Protein abundance in uropathogenic Escherichia coli UTI89 during mid-log growth in LB [1-487 of 1463]

UTI89 is a reference extraintestinal pathogenic Escherichia coli isolate, originally from a bladder infection, that causes urinary tract and bloodstream infections. Wild-type bacteria were grown with shaking in rich LB broth at 37°C to mid-log phase. Whole-cell lysates were digested and analysed by label-free shotgun proteomics.

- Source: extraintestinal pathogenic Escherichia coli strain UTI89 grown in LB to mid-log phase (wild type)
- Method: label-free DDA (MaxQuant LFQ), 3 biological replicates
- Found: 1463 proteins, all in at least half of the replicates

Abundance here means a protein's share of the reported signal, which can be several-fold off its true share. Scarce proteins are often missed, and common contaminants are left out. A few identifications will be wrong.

Rank,Gene,Description,Amount (%)
1,tuf1/tuf2,Elongation factor Tu 1,4.9
2,fusA,Elongation factor G,2.5
3,rpsD,Small ribosomal subunit protein uS4,1.9
4,rpsG,Small ribosomal subunit protein uS7,1.9
5,rpsC,Small ribosomal subunit protein uS3,1.8
6,rplB,Large ribosomal subunit protein uL2,1.7
7,groEL,Chaperonin GroEL,1.5
8,ompA,Outer membrane protein A,1.4
9,gapA,Glyceraldehyde-3-phosphate dehydrogenase,1.4
10,rplE,Large ribosomal subunit protein uL5,1.4
11,rpsA,30S ribosomal protein S1,1.4
12,rpoC,DNA-directed RNA polymerase subunit beta',1.3
13,glmS,Glutamine--fructose-6-phosphate aminotransferase [isomerizing],1.3
14,rplF,Large ribosomal subunit protein uL6,1.3
15,ompC,Outer membrane protein 1b (Ibc),1.3
16,rpsB,Small ribosomal subunit protein uS2,1.2
17,rplC,Large ribosomal subunit protein uL3,1.2
18,aceE,Pyruvate dehydrogenase E1 component,1.2
19,rplM,Large ribosomal subunit protein uL13,1.2
20,rplV,Large ribosomal subunit protein uL22,1.2
21,rplD,Large ribosomal subunit protein uL4,1.1
22,rplI,Large ribosomal subunit protein bL9,1.1
23,rplA,Large ribosomal subunit protein uL1,1.1
24,rpsE,Small ribosomal subunit protein uS5,1
25,rpsM,Small ribosomal subunit protein uS13,0.98
26,nmpC,Outer membrane porin protein NmpC,0.96
27,rpoB,DNA-directed RNA polymerase subunit beta,0.87
28,rplT,Large ribosomal subunit protein bL20,0.83
29,rplX,Large ribosomal subunit protein uL24,0.82
30,lpp,Major outer membrane lipoprotein Lpp,0.8
31,rplO,Large ribosomal subunit protein uL15,0.77
32,rplS,Large ribosomal subunit protein bL19,0.75
33,atpA,ATP synthase subunit alpha,0.75
34,tig,Trigger factor,0.65
35,rpsL,Small ribosomal subunit protein uS12,0.65
36,rplU,Large ribosomal subunit protein bL21,0.64
37,lpdA,Dihydrolipoyl dehydrogenase,0.63
38,rplQ,Large ribosomal subunit protein bL17,0.63
39,aceF,Acetyltransferase component of pyruvate dehydrogenase complex,0.63
40,rpsI,Small ribosomal subunit protein uS9,0.61
41,tsf,Elongation factor Ts,0.61
42,rpsK,Small ribosomal subunit protein uS11,0.6
43,rpsU,Small ribosomal subunit protein bS21,0.59
44,rplN,Large ribosomal subunit protein uL14,0.59
45,rpsJ,Small ribosomal subunit protein uS10,0.57
46,rpsS,Small ribosomal subunit protein uS19,0.56
47,rpsP,30S ribosomal protein S16,0.53
48,rplK,Large ribosomal subunit protein uL11,0.51
49,rpoA,DNA-directed RNA polymerase subunit alpha,0.51
50,infB,Translation initiation factor IF-2,0.5
51,rpsO,Small ribosomal subunit protein uS15,0.5
52,atpD,ATP synthase subunit beta,0.5
53,rpmB,Large ribosomal subunit protein bL28,0.5
54,ompX,Outer membrane protein X,0.49
55,rplJ,Large ribosomal subunit protein uL10,0.47
56,pgk,Phosphoglycerate kinase,0.45
57,dnaK,Chaperone protein DnaK,0.45
58,rpsR,Small ribosomal subunit protein bS18,0.45
59,rplR,Large ribosomal subunit protein uL18,0.42
60,rpsQ,Small ribosomal subunit protein uS17,0.42
61,rpsN,Small ribosomal subunit protein uS14,0.42
62,rpsT,Small ribosomal subunit protein bS20,0.39
63,ackA,Acetate kinase,0.39
64,rpmD,Large ribosomal subunit protein uL30,0.37
65,pflB,Formate C-acetyltransferase,0.36
66,eno,Enolase,0.36
67,pykF,Pyruvate kinase,0.35
68,rpsH,Small ribosomal subunit protein uS8,0.35
69,deoD,Purine nucleoside phosphorylase DeoD-type,0.35
70,mdh,Malate dehydrogenase,0.34
71,pta,Phosphate acetyltransferase,0.34
72,ahpC,Alkyl hydroperoxide reductase C,0.33
73,alaS,Alanine--tRNA ligase,0.33
74,rpmA,Large ribosomal subunit protein bL27,0.32
75,pnp,Polyribonucleotide nucleotidyltransferase,0.31
76,typA,Putative GTP-binding factor,0.29
77,rplP,Large ribosomal subunit protein uL16,0.29
78,htpG,Chaperone protein HtpG,0.29
79,fabI,Enoyl-[acyl-carrier-protein] reductase,0.29
80,rho,Transcription termination factor Rho,0.28
81,acnB,"(2R,3S)-2-methylisocitrate dehydratase",0.26
82,adhE,Aldehyde-alcohol dehydrogenase,0.26
83,glpK,Glycerol kinase,0.26
84,talB,Transaldolase,0.26
85,gnd,"6-phosphogluconate dehydrogenase, decarboxylating",0.25
86,sucA,Oxoglutarate dehydrogenase (succinyl-transferring),0.25
87,accC,Biotin carboxylase,0.25
88,hslU,ATP-dependent protease ATPase subunit HslU,0.25
89,gltA,Citrate synthase,0.25
90,sucC,Succinate--CoA ligase,0.24
91,rplY,50S ribosomal protein L25,0.22
92,rplW,Large ribosomal subunit protein uL23,0.22
93,ompF,Outer membrane protein F,0.22
94,fabB,Bifunctional beta-ketoacyl-ACP synthase I/malonyl-ACP decarboxylase,0.22
95,rpmF,Large ribosomal subunit protein bL32,0.22
96,neuB,Sialic acid synthase NeuB,0.22
97,rpmG,Large ribosomal subunit protein bL33,0.22
98,purA,Adenylosuccinate synthetase,0.22
99,lysS,Lysine--tRNA ligase,0.22
100,ptsI,Phosphoenolpyruvate-protein phosphotransferase,0.21
101,sdhA,Succinate dehydrogenase flavoprotein subunit,0.21
102,lon,Lon protease,0.21
103,thrS,Threonine--tRNA ligase,0.21
104,pheT,Phenylalanine--tRNA ligase beta subunit,0.2
105,aspA,Aspartate ammonia-lyase,0.2
106,sucB,Dihydrolipoyllysine-residue succinyltransferase component of 2-oxoglutarate dehydrogenase complex,0.2
107,atpF,ATP synthase subunit b,0.2
108,icdA,Isocitrate dehydrogenase,0.19
109,nrdA,Ribonucleoside-diphosphate reductase,0.19
110,tktA,Transketolase,0.19
111,asnS,Asparagine--tRNA ligase,0.19
112,dapD,"2,3,4,5-tetrahydropyridine-2,6-dicarboxylate N-succinyltransferase",0.19
113,neuC,Polysialic acid biosynthesis protein P7,0.18
114,glnA,Glutamine synthetase,0.18
115,serS,Serine--tRNA ligase,0.18
116,neuA,Acylneuraminate cytidylyltransferase,0.18
117,iscS,Cysteine desulfurase IscS,0.17
118,leuS,Leucine--tRNA ligase,0.17
119,sucD,Succinate--CoA ligase,0.17
120,fhuA,Ferrichrome-iron receptor FhuA,0.17
121,gadB,Glutamate decarboxylase,0.17
122,ndk,Nucleoside diphosphate kinase,0.16
123,pal,Peptidoglycan-associated protein,0.16
124,fabF,3-oxoacyl-[acyl-carrier-protein] synthase 2,0.16
125,valS,Valine--tRNA ligase,0.16
126,udp,Uridine phosphorylase,0.15
127,fba,Fructose-bisphosphate aldolase,0.15
128,pyrG,CTP synthase,0.15
129,rpsF,Small ribosomal subunit protein bS6,0.15
130,secA,Protein translocase subunit SecA,0.15
131,glyS,Glycine--tRNA ligase beta subunit,0.15
132,fliC,Flagellin,0.14
133,suhB,Inositol-1-monophosphatase,0.14
134,groES,Co-chaperonin GroES,0.14
135,yjjK,Energy-dependent translational throttle protein EttA,0.14
136,aspS,Aspartate--tRNA ligase,0.14
137,rne,Ribonuclease E,0.14
138,nuoC,NADH-quinone oxidoreductase subunit C/D,0.14
139,ileS,Isoleucine--tRNA ligase,0.14
140,nusA,Transcription termination/antitermination protein NusA,0.13
141,cspE,Cold shock-like protein CspE,0.13
142,clpB,Chaperone protein ClpB,0.13
143,proS,Proline--tRNA ligase,0.13
144,guaA,GMP synthase [glutamine-hydrolyzing],0.13
145,gpmA,"2,3-bisphosphoglycerate-dependent phosphoglycerate mutase",0.13
146,gyrA,DNA gyrase subunit A,0.13
147,glpD,Glycerol-3-phosphate dehydrogenase,0.13
148,nanA,N-acetylneuraminate lyase,0.13
149,fabG,3-oxoacyl-[acyl-carrier-protein] reductase,0.12
150,proQ,RNA chaperone ProQ,0.12
151,hupA,DNA-binding protein HU-alpha (HU-2),0.12
152,nuoG,NADH-quinone oxidoreductase,0.12
153,rpmE,Large ribosomal subunit protein bL31,0.12
154,secD,Protein translocase subunit SecD,0.12
155,infC,Translation initiation factor IF-3,0.12
156,trxB,Thioredoxin reductase,0.11
157,deaD,ATP-dependent RNA helicase DeaD,0.11
158,helD,DNA helicase,0.11
159,gyrB,DNA gyrase subunit B,0.11
160,metG,Methionine--tRNA ligase,0.11
161,rpoD,RNA polymerase sigma factor RpoD,0.11
162,cysK,Cysteine synthase,0.11
163,atpE,ATP synthase subunit c,0.11
164,prsA,Ribose-phosphate pyrophosphokinase,0.11
165,atpG,ATP synthase gamma chain,0.11
166,pgi,Glucose-6-phosphate isomerase,0.11
167,fruA,"PTS system, fructose-specific IIBC component",0.11
168,glnS,Glutamine--tRNA ligase,0.11
169,mrsC,ATP-dependent zinc metalloprotease FtsH,0.1
170,neuD,Sialic acid synthase NeuD,0.1
171,metK,S-adenosylmethionine synthase,0.1
172,guaB,Inosine-5-monophosphate dehydrogenase,0.1
173,mreB,Cell shape-determining protein MreB,0.1
174,rpmC,Large ribosomal subunit protein uL29,0.098
175,cyoA,Ubiquinol oxidase subunit 2,0.097
176,sodB,Superoxide dismutase,0.096
177,hns,DNA-binding protein,0.096
178,deoB,Phosphopentomutase,0.096
179,pepD,Aminoacyl-histidine dipeptidase (Peptidase D),0.094
180,crp,Catabolite activator protein,0.094
181,minD,Cell division inhibitor MinD,0.094
182,gltX,Glutamate--tRNA ligase,0.094
183,lysU,Lysine--tRNA ligase,0.093
184,slyB,Outer membrane lipoprotein SlyB,0.092
185,fabA,3-hydroxydecanoyl-[acyl-carrier-protein] dehydratase,0.092
186,rapA,RNA polymerase-associated protein RapA,0.092
187,tyrS,Tyrosine--tRNA ligase,0.091
188,zwf,Glucose-6-phosphate 1-dehydrogenase,0.09
189,lepA,Elongation factor 4,0.088
190,dsdA1,D-serine dehydratase 1,0.087
191,cydA,"Cytochrome d terminal oxidase, polypeptide subunit I",0.086
192,speA,Biosynthetic arginine decarboxylase,0.086
193,recA,Protein RecA,0.085
194,sspA,Stringent starvation protein A,0.084
195,UTI89_C1228,PTS system glucose-specific EIICB component,0.084
196,yidC,Membrane protein insertase YidC,0.082
197,pykA,Pyruvate kinase,0.081
198,pckA,Phosphoenolpyruvate carboxykinase (ATP),0.081
199,aspC,Aminotransferase,0.08
200,treB,"TreB, trehalose specific PTS system enzyme II",0.08
201,tolC,Outer membrane protein TolC,0.08
202,bamA,Outer membrane protein assembly factor BamA,0.08
203,ahpF,Alkyl hydroperoxide reductase subunit F,0.08
204,yghJ,Putative lipoprotein AcfD-like,0.079
205,hflC,Modulator of FtsH protease HflC,0.079
206,argS,Arginine--tRNA ligase,0.079
207,fabH,Beta-ketoacyl-[acyl-carrier-protein] synthase III,0.078
208,dps,DNA protection during starvation protein,0.078
209,murA,UDP-N-acetylglucosamine 1-carboxyvinyltransferase,0.078
210,ndh,NADH dehydrogenase,0.077
211,rfbB,"dTDP-glucose 4,6-dehydratase",0.076
212,fadL,Long-chain fatty acid transport protein,0.076
213,rplL,Large ribosomal subunit protein bL12,0.075
214,glyA,Serine hydroxymethyltransferase,0.075
215,prfC,Peptide chain release factor 3,0.074
216,mukB,Chromosome partition protein MukB,0.074
217,infA,Translation initiation factor IF-1,0.073
218,maeB,NADP-dependent malate dehydrogenase,0.072
219,tpiA,Triosephosphate isomerase,0.072
220,kpsD,Polysialic acid transport protein KpsD,0.072
221,nusG,Transcription termination/antitermination protein NusG,0.071
222,hldD,ADP-L-glycero-D-manno-heptose-6-epimerase,0.071
223,galU,UTP--glucose-1-phosphate uridylyltransferase,0.071
224,neuS,"Poly-alpha-2,8 sialosyl sialyltransferase",0.07
225,sodA,Superoxide dismutase,0.069
226,upp,Uracil phosphoribosyltransferase,0.069
227,hisS,Histidine--tRNA ligase,0.069
228,efp,Elongation factor P,0.069
229,acrA,Acriflavine resistance protein A,0.069
230,hflK,Protein HflK,0.068
231,mglB,D-galactose-binding periplasmic protein,0.067
232,fbp,"Fructose-1,6-bisphosphatase class 1",0.067
233,manX,PTS system mannose-specific EIIAB component,0.066
234,ffh,Signal recognition particle protein,0.066
235,fabZ,3-hydroxyacyl-[acyl-carrier-protein] dehydratase FabZ,0.065
236,pepA,Probable cytosol aminopeptidase,0.065
237,prlC,Oligopeptidase A,0.065
238,ftsZ,Cell division protein FtsZ,0.064
239,sdhB,Succinate dehydrogenase iron-sulfur subunit,0.064
240,btuB,Vitamin B12 transporter BtuB,0.062
241,acrB,Efflux pump membrane transporter,0.062
242,rpmH,Large ribosomal subunit protein bL34,0.062
243,yibN,Rhodanese domain-containing protein,0.062
244,srmB,ATP-dependent RNA helicase SrmB,0.062
245,cyoB,Cytochrome bo(3) ubiquinol oxidase subunit 1,0.062
246,yajC,Sec translocon accessory complex subunit YajC,0.062
247,nuoF,NADH-quinone oxidoreductase subunit F,0.062
248,fumA,Fumarate hydratase class I,0.062
249,ybaU,Peptidylprolyl isomerase,0.061
250,lamB,Maltoporin,0.061
251,pepN,Aminopeptidase N,0.061
252,yjiY,CstA N-terminal domain-containing protein,0.061
253,tpx,Thiol peroxidase,0.061
254,topA,DNA topoisomerase 1,0.06
255,arcA,ArcA transcriptional dual regulator,0.06
256,accA,Acetyl-coenzyme A carboxylase carboxyl transferase subunit alpha,0.059
257,fis,DNA-binding protein Fis,0.059
258,pheS,Phenylalanine--tRNA ligase alpha subunit,0.058
259,ppiB,Peptidyl-prolyl cis-trans isomerase,0.058
260,treC,Trehalose-6-phosphate hydrolase,0.058
261,ychF,Ribosome-binding ATPase YchF,0.057
262,ybcU,Lambdoid prophage DLP12 Bor-like protein,0.057
263,damX,Cell division protein DamX,0.056
264,sthA,Soluble pyridine nucleotide transhydrogenase,0.056
265,pfkA,ATP-dependent 6-phosphofructokinase,0.056
266,deoC,Deoxyribose-phosphate aldolase,0.055
267,cysS,Cysteine--tRNA ligase,0.055
268,kdsA,2-dehydro-3-deoxyphosphooctonate aldolase,0.054
269,ssb,Single-stranded DNA-binding protein,0.054
270,murB,UDP-N-acetylenolpyruvoylglucosamine reductase,0.053
271,trpS,Tryptophan--tRNA ligase,0.053
272,crr,"PTS system, glucose-specific IIA component",0.052
273,secY,Protein translocase subunit SecY,0.052
274,engA,GTPase Der,0.051
275,lptD,LPS-assembly protein LptD,0.051
276,miaB,tRNA-2-methylthio-N(6)-dimethylallyladenosine synthase,0.05
277,glpQ,"Glycerophosphodiester phosphodiesterase, periplasmic",0.05
278,yadF,Carbonic anhydrase,0.05
279,tolB,Tol-Pal system protein TolB,0.049
280,adk,Adenylate kinase,0.049
281,yhgF,S1 motif domain-containing protein,0.048
282,purB,Adenylosuccinate lyase,0.048
283,UTI89_C2133,Outer membrane porin protein NmpC,0.048
284,fruK,Phosphofructokinase,0.048
285,rnb,Exoribonuclease 2,0.048
286,UTI89_C4937,Histidine kinase domain-containing protein,0.047
287,ispG,4-hydroxy-3-methylbut-2-en-1-yl diphosphate synthase (flavodoxin),0.047
288,vacB,Ribonuclease R,0.046
289,efeO,Iron uptake system component EfeO,0.046
290,kbl,2-amino-3-ketobutyrate coenzyme A ligase,0.046
291,mdoG,Glucans biosynthesis protein G,0.045
292,tsx,Nucleoside-specific channel-forming protein Tsx,0.045
293,osmE,Osmotically inducible lipoprotein E,0.045
294,maeA,NAD-dependent malic enzyme,0.045
295,hfq,RNA-binding protein Hfq,0.045
296,clpX,ATP-dependent Clp protease ATP-binding subunit ClpX,0.045
297,yifE,UPF0438 protein YifE,0.045
298,clpP,ATP-dependent Clp protease proteolytic subunit,0.044
299,deoA,Thymidine phosphorylase,0.044
300,katG,Catalase-peroxidase,0.044
301,UTI89_C1792,YdgH/BhsA/McbA-like domain-containing protein,0.044
302,cld,Regulator of length of O-antigen component of lipopolysaccharide chains,0.043
303,yibO,"2,3-bisphosphoglycerate-independent phosphoglycerate mutase",0.043
304,lldD,L-lactate dehydrogenase,0.043
305,secB,Protein-export protein SecB,0.043
306,seqA,Negative modulator of initiation of replication,0.043
307,UTI89_C2444,Multiphosphoryl transfer protein,0.042
308,plsB,Glycerol-3-phosphate acyltransferase,0.042
309,aroK,Shikimate kinase 1,0.042
310,hldE,Bifunctional protein HldE,0.042
311,tsr,"Tsr, subunit of methyl-accepting chemotaxis protein I",0.041
312,glmM,Phosphoglucosamine mutase,0.041
313,glyQ,Glycine--tRNA ligase alpha subunit,0.04
314,ribH,"6,7-dimethyl-8-ribityllumazine synthase",0.04
315,cspC,Cold shock protein CspC,0.04
316,sdaB,L-serine dehydratase,0.04
317,hupB,"DNA-binding protein HU-beta, NS1 (HU-1)",0.04
318,pgm,Phosphoglucomutase,0.039
319,yiaD,Putative outer membrane protein,0.039
320,thiI,tRNA sulfurtransferase,0.039
321,nuoB,NADH-quinone oxidoreductase subunit B,0.039
322,ppa,Inorganic pyrophosphatase,0.039
323,metQ,Lipoprotein,0.038
324,rhlB,ATP-dependent RNA helicase RhlB,0.038
325,dacA,Serine-type D-Ala-D-Ala carboxypeptidase,0.038
326,clpA,ATP-dependent clp protease ATP-binding subunit clpA,0.038
327,gcvP,Glycine dehydrogenase (decarboxylating),0.038
328,yciL,Pseudouridine synthase,0.038
329,mgtA,"Magnesium-transporting ATPase, P-type 1",0.037
330,ubiE,Ubiquinone/menaquinone biosynthesis C-methyltransferase UbiE,0.037
331,yfgL,Outer membrane protein assembly factor BamB,0.036
332,fabD,Malonyl CoA-acyl carrier protein transacylase,0.036
333,ptsH,Heat stable histidyl phosphorylatable protein,0.036
334,yfbU,UPF0304 protein YfbU,0.036
335,carB,Carbamoyl-phosphate synthase large chain,0.036
336,hemL,"Glutamate-1-semialdehyde 2,1-aminomutase",0.036
337,ddlA,D-alanine--D-alanine ligase,0.036
338,stpA,DNA-binding protein,0.036
339,tdh,L-threonine 3-dehydrogenase,0.035
340,dadA,D-amino acid dehydrogenase,0.035
341,nusB,Transcription antitermination protein NusB,0.035
342,tnaA,Tryptophanase,0.035
343,eda,2-dehydro-3-deoxy-phosphogluconate aldolase,0.035
344,gpt,Xanthine-guanine phosphoribosyltransferase,0.035
345,hslV,ATP-dependent protease subunit HslV,0.034
346,map,Methionine aminopeptidase,0.034
347,def,Peptide deformylase,0.034
348,accD,Acetyl-coenzyme A carboxylase carboxyl transferase subunit beta,0.034
349,yhcB,Uncharacterized protein,0.034
350,dnaJ,Chaperone protein DnaJ,0.033
351,yggB,Small-conductance mechanosensitive channel,0.033
352,gor,Glutathione reductase,0.033
353,pepQ,Xaa-Pro dipeptidase,0.033
354,slp,Starvation induced outer membrane protein,0.033
355,rbfA,Ribosome-binding factor A,0.033
356,fiu,Catecholate siderophore receptor Fiu,0.032
357,ybhC,Pectinesterase,0.032
358,nrdB,Ribonucleoside-diphosphate reductase,0.032
359,nlpB,Outer membrane protein assembly factor BamC,0.031
360,nagB,Glucosamine-6-phosphate deaminase,0.031
361,kdgR,Transcriptional regulator KdgR,0.031
362,yeiP,Elongation factor P-like protein,0.031
363,ppc,Phosphoenolpyruvate carboxylase,0.031
364,rfbA,Glucose-1-phosphate thymidylyltransferase,0.031
365,ftsY,Signal recognition particle receptor FtsY,0.03
366,bglA,6-phospho-beta-glucosidase BglA,0.03
367,rph,Ribonuclease PH,0.029
368,pepB,Peptidase B,0.029
369,manZ,"PTS enzyme IID, mannose-specific",0.029
370,yfiF,Hypothetical tRNA/rRNA methyltransferase YfiF,0.029
371,yggE,Uncharacterized protein,0.029
372,nupC,Nucleoside permease,0.029
373,rnc,Ribonuclease 3,0.029
374,chuS,Putative heme/hemoglobin transport protein,0.029
375,polA,DNA polymerase I,0.028
376,yncE,Uncharacterized protein,0.028
377,yhbY,CRM domain-containing protein,0.028
378,traT,TraT complement resistance protein,0.028
379,kpsE,Polysialic acid capsule synthesis protein KpsE,0.027
380,yebC,Probable transcriptional regulatory protein YebC,0.027
381,ydgA,Uncharacterized protein,0.027
382,fre,NAD(P)H-flavin reductase,0.027
383,ompR,Transcriptional regulatory protein OmpR,0.027
384,ybiS,Protein YbiS,0.027
385,fkpA,Peptidyl-prolyl cis-trans isomerase,0.027
386,surA,Chaperone SurA,0.026
387,ompT,"Outer membrane protein 3b (A), protease VII",0.026
388,frr,Ribosome-recycling factor,0.026
389,purU,Formyltetrahydrofolate deformylase,0.026
390,fklB,Peptidyl-prolyl cis-trans isomerase,0.026
391,sdaC,Probable serine transporter,0.026
392,exbB,Biopolymer transport protein ExbB,0.026
393,nagE,N-acetylglucosamine PTS permease,0.026
394,kdsB,3-deoxy-manno-octulosonate cytidylyltransferase,0.026
395,thyA,Thymidylate synthase,0.026
396,yicC,Putative alpha helix protein,0.026
397,kpsU,3-deoxy-manno-octulosonate cytidylyltransferase,0.026
398,speB,Agmatinase,0.026
399,atpH,ATP synthase subunit delta,0.026
400,nfnB,Oxygen-insensitive NAD(P)H nitroreductase,0.025
401,UTI89_C4936,Response_reg_2 domain-containing protein,0.025
402,glmU,Bifunctional protein GlmU,0.025
403,ppsA,Phosphoenolpyruvate synthase,0.025
404,yajQ,Nucleotide-binding protein YajQ,0.025
405,mnmG,tRNA uridine 5-carboxymethylaminomethyl modification enzyme MnmG,0.025
406,lpxA,Acyl-[acyl-carrier-protein]--UDP-N-acetylglucosamine O-acyltransferase,0.025
407,proA,Gamma-glutamyl phosphate reductase,0.025
408,pyrE,Orotate phosphoribosyltransferase,0.025
409,yeaF,MipA/OmpV family protein,0.025
410,murE,"UDP-N-acetylmuramoyl-L-alanyl-D-glutamate--2,6-diaminopimelate ligase",0.024
411,rfbC,"dTDP-4-dehydrorhamnose 3,5-epimerase",0.024
412,acpP,Acyl carrier protein,0.024
413,pyrH,Uridylate kinase,0.024
414,hemB,Delta-aminolevulinic acid dehydratase,0.024
415,lipA,Lipoyl synthase,0.024
416,prc,Carboxy-terminal protease for penicillin-binding protein 3,0.024
417,rfbD,dTDP-4-dehydrorhamnose reductase,0.024
418,apt,Adenine phosphoribosyltransferase,0.024
419,yajG,Hypothetical lipoprotein YajG,0.024
420,pmbA,PmbA protease involved in Microcin B17 maturation and sensitivity to the DNA gyrase inhibitor LetD,0.024
421,asd,Aspartate-semialdehyde dehydrogenase,0.024
422,yqjD,Uncharacterized protein,0.024
423,ybjX,Uncharacterized protein,0.023
424,yjfG,"UDP-N-acetylmuramate--L-alanyl-gamma-D-glutamyl-meso-2,6-diaminoheptandioate ligase",0.023
425,mutS,DNA mismatch repair protein MutS,0.023
426,pcnB,Poly(A) polymerase I,0.023
427,gshA,Glutamate--cysteine ligase,0.023
428,wbgM,Putative galactosyltransferase WbgM,0.023
429,rimO,Ribosomal protein uS12 methylthiotransferase RimO,0.023
430,rlmL,Ribosomal RNA large subunit methyltransferase K/L,0.023
431,ydjN,Hypothetical symporter YdjN,0.022
432,folX,"D-erythro-7,8-dihydroneopterin triphosphate epimerase",0.022
433,yegQ,Peptidase_U32_C domain-containing protein,0.022
434,ihfB,Integration host factor subunit beta,0.022
435,rpoZ,DNA-directed RNA polymerase subunit omega,0.022
436,yceC,Pseudouridine synthase,0.022
437,pdxB,Erythronate-4-phosphate dehydrogenase,0.022
438,UTI89_C1067,NAD(P)H dehydrogenase (quinone),0.022
439,yhbG,Lipopolysaccharide export system ATP-binding protein LptB,0.022
440,proB,Glutamate 5-kinase,0.022
441,pitA,Phosphate transporter,0.022
442,dksA,RNA polymerase-binding transcription factor DksA,0.022
443,malT,HTH-type transcriptional regulator MalT,0.022
444,acnA,Aconitate hydratase,0.022
445,menB,"1,4-dihydroxy-2-naphthoyl-CoA synthase",0.021
446,nfsA,Subunit of oxygen-insensitive NADPH nitroreductase,0.021
447,uspA,Universal stress protein,0.021
448,pntA,NAD(P) transhydrogenase subunit alpha,0.021
449,gcvT,Aminomethyltransferase,0.021
450,slyD,Peptidyl-prolyl cis-trans isomerase,0.021
451,rluD,Pseudouridine synthase,0.021
452,lrp,Leucine-responsive regulatory protein,0.021
453,ybiT,Hypothetical ABC transporter ATP-binding protein ybiT,0.021
454,rlmI,Ribosomal RNA large subunit methyltransferase I,0.021
455,rsmC,Ribosomal RNA small subunit methyltransferase C,0.02
456,kpsT,Polysialic acid transport ATP-binding protein kpsT,0.02
457,bamD,Outer membrane protein assembly factor BamD,0.02
458,hflX,GTPase HflX,0.02
459,parC,DNA topoisomerase 4 subunit A,0.02
460,grpE,Protein GrpE,0.02
461,dnaN,Beta sliding clamp,0.02
462,ybeZ,Putative ATP-binding protein in pho regulon,0.02
463,speE,Polyamine aminopropyltransferase,0.02
464,rcsB,Transcriptional regulatory protein RcsB,0.02
465,yeeN,Probable transcriptional regulatory protein YeeN,0.02
466,frmA,S-(hydroxymethyl)glutathione dehydrogenase,0.019
467,darP,Dual-action ribosomal maturation protein DarP,0.019
468,tatA,Sec-independent protein translocase protein TatA,0.019
469,glnH,Periplasmic glutamine-binding protein permease,0.019
470,greA,Transcription elongation factor GreA,0.019
471,rbsB,D-ribose-binding periplasmic protein,0.019
472,rlmN,Dual-specificity RNA methyltransferase RlmN,0.019
473,pss,CDP-diacylglycerol--serine O-phosphatidyltransferase (Phophatidylserine synthase),0.019
474,cdd,Cytidine deaminase,0.019
475,msbA,ATP-dependent lipid A-core flippase,0.019
476,yraP,Putative periplasmic protein,0.019
477,smpA,Outer membrane protein assembly factor BamE,0.019
478,yagU,Uncharacterized protein,0.019
479,hsdM,Site-specific DNA-methyltransferase (adenine-specific),0.018
480,stbA,Stable plasmid inheritance protein,0.018
481,zipA,Cell division protein ZipA,0.018
482,mtlA,PTS system mannitol-specific EIICBA component,0.018
483,speG,Spermidine N(1)-acetyltransferase,0.018
484,hscA,Chaperone protein HscA,0.018
485,ygfZ,tRNA-modifying protein YgfZ,0.018
486,yijP,Protein YijP,0.018
487,metL,Bifunctional aspartokinase/homoserine dehydrogenase,0.018

Translation dominates the top of the list: elongation factor Tu ranks first, followed by elongation factor G and dozens of ribosomal proteins, as expected for rapidly growing cells. The abundant outer membrane proteins OmpA, OmpC and the Braun lipoprotein Lpp also rank high, along with glycolytic GapA and the pyruvate dehydrogenase complex.